**Protein Turandot M (TotM) in Drosophila melanogaster**

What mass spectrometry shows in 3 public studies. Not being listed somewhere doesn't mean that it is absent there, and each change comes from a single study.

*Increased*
* adult female Drosophila melanogaster at day 4 | Lsp2 RNAi vs lacZ RNAi control | 6× (n=6)
* dissected guts of adult female Drosophila melanogaster | P. entomophila infection (16 h) vs uninfected | 4.5× (n=5)
* whole-body extracts of adult Drosophila melanogaster | DJ-1beta knockout vs wild type | quantified only in DJ-1beta KO (n=3)